RKI1, Ribose-5-phosphate isomerase, Saccharomyces cerevisiae [Q12189]

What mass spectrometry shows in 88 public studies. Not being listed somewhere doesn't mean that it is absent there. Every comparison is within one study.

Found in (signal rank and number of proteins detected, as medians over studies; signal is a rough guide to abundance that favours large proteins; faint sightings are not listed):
meiotic cells — rank 460 of 2600 (1 study)
cultured cells — rank 680 of 3000 (83 studies, middle half 520 to 900)
colonies — rank 670 of 2500 (1 study)

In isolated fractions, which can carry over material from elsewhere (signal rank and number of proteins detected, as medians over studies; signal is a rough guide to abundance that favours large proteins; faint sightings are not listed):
cultured cells, cytosol — rank 490 of 2600 (1 study)
cultured cells, soluble fraction — rank 590 of 2700 (2 studies, 500 to 670)

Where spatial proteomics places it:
cytosol — yeast cells

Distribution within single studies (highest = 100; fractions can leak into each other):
fractions of cultured cells: whole 100, crude membranes 10, ER membranes, Rtn1 immunoisolation 3, carbonate-washed membranes 2
fractions of cultured cells: 100 kDa filter retentate 100, 50 kDa filter retentate 90, 30 kDa filter retentate 16
fractions of cultured cells: cytosol 100, 3,000 g pellet 23, 1,000 g pellet 19, 6,000 g pellet 17, down to 78,000 g pellet 2

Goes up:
Zeocin vs untreated, in wild-type cells, in chromatin fraction of alpha-factor G1-arrested Saccharomyces cerevisiae cells: 1.5x (n=3)
desiccated and rehydrated soluble fraction vs total lysate, in clarified lysate of Saccharomyces cerevisiae BY4742 cells from log-phase culture: 2.9x (n=3)
ethanol vs glucose as carbon source, wild type, in Saccharomyces cerevisiae cells: 2.3x (n=4)
oleate vs glucose as carbon source, in whole cells of Saccharomyces cerevisiae strain BY4741: 3.3x (n=4)
prior heat shock vs no heat shock, 1 h glucose starvation, in haploid Saccharomyces cerevisiae cells grown in SCD medium: 1.6x (n=4)

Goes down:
tunicamycin (4 h) vs untreated, in wild-type Saccharomyces cerevisiae cells grown in SCD medium: 2.8x (n=4)
rpn4 deletion vs wild type, both untreated, in wild-type Saccharomyces cerevisiae cells grown in SCD medium: 1.8x (n=4)
tunicamycin (4 h) vs untreated, in rpn4 deletion cells, in wild-type Saccharomyces cerevisiae cells grown in SCD medium: 2.1x (n=4)
0.45 mM H2O2 (15 min) vs untreated, monosome fraction, in sucrose gradient fractions of formaldehyde-crosslinked cytoplasmic extracts from Saccharomyces cerevisiae BY4741 cells: 3.4x (n=4)
10 mM 3-AT (15 min) vs untreated, monosome fraction, in sucrose gradient fractions of formaldehyde-crosslinked cytoplasmic extracts from Saccharomyces cerevisiae BY4741 cells: 2.4x (n=4)
nocodazole mitotic arrest (90 min) vs early S-phase (30 min) after release from G1, in W303 Saccharomyces cerevisiae cells synchronized in G1 with alpha factor and released: 1.4x (n=3)
41°C for 4 h vs 25°C, in wild-type, in Saccharomyces cerevisiae BY4741 cells grown in YPD: 1.9x (n=3)
8 mM DTT (2 h) vs untreated, in whole-cell homogenate of Saccharomyces cerevisiae (strain SSY122) cells grown in SCD medium: 1.6x (n=3)
2 ug/ml tunicamycin (3 h) vs untreated, in whole-cell homogenate of Saccharomyces cerevisiae (strain SSY122) cells grown in SCD medium: 1.7x (n=3)

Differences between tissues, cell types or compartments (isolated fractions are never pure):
Elo3-isolated ER membranes vs whole cell lysate, in Saccharomyces cerevisiae cells expressing Elo3 bait grown in SCD complete medium: 2.5x lower (n=3)
Rtn1-isolated ER membranes vs whole cell lysate, in Saccharomyces cerevisiae cells expressing Rtn1 bait grown in SCD complete medium: 4.1x lower (n=3)